## rimP – Ribosome maturation factor RimP in Rhizobium favelukesii [W6RAS9]

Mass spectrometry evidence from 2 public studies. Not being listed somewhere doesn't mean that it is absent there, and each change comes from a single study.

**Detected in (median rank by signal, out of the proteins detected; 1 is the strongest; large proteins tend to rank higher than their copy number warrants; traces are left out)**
* cultured cells; rank 470 of 3300 (1 study)

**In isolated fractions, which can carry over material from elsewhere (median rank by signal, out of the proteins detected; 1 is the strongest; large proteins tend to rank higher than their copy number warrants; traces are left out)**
* cultured cells, culture medium; rank 300 of 1000 (1 study)
* cultured cells, cytosol; rank 430 of 1800 (1 study)